**Positive-mode metabolite profile of in vitro Toxoplasma gondii tissue cysts from human myotubes**

Toxoplasma gondii bradyzoites are the slow-growing stage that persists inside tissue cysts during chronic infection. Here cysts were matured for about four weeks in human KD3 myotubes and given water as a solvent control for the last seven days. They were released by needle passage and captured with magnetic beads coated with Dolichos biflorus agglutinin, a lectin that binds the cyst wall. Extracts were run by HILIC LC-MS in positive ion mode.

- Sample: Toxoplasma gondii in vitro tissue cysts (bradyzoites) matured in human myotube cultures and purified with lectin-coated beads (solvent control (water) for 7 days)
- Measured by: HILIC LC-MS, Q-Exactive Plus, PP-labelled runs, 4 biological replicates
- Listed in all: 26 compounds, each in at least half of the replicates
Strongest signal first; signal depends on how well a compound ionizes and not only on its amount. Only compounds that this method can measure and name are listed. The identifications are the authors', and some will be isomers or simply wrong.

- Choline
- N-Acetylputrescine
- Methylnicotinamide
- Creatine
- Proline
- Valine
- Isoleucine
- Inosine
- Carnitine
- Taurine
- Betaine
- Nicotinamide
- Leucine
- Phenylalanine
- Arginine
- Cytidine
- CAR 2:0
- Hypoxanthine
- Cytosine
- Guanosine
- Threonine 3-phosphate
- Creatinine
- Decanoic acid
- Histamine
- Glycerophosphoethanolamine
- Serine

Small polar nitrogen compounds lead the profile. These include choline and betaine, N-acetylputrescine, methylnicotinamide, creatine and carnitine, together with branched-chain amino acids such as valine, isoleucine and leucine. The cyst preparations were handled in albumin-containing buffers and may retain some host-cell material.